**RPS19A – Small ribosomal subunit protein eS19 in Oryza sativa [P40978]**

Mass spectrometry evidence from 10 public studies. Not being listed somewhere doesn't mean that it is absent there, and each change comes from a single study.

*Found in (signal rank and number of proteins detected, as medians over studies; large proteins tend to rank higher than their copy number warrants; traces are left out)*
shoot; #91 of 4300 (1 study)
shoot (Oryza sativa with Rhizoctonia solani); #93 of 4300 (1 study)
seed; #140 of 6000 (1 study)
leaf; #130 of 4500 (6 studies, 120 to 380)
seedling; #230 of 4200 (1 study)
cultured cells; #170 of 1900 (1 study)
leaf (Oryza sativa with Magnaporthe oryzae); #370 of 2300 (1 study)
anther; #580 of 1700 (1 study)

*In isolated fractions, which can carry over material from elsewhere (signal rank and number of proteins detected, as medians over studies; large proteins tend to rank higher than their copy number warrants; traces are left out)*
shoot, extracellular vesicles; #120 of 3900 (1 study)
shoot, extracellular vesicles (Oryza sativa with Rhizoctonia solani); #170 of 3300 (1 study)

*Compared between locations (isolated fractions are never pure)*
seed vs leaf, in Oryza sativa: 3× higher (n=3)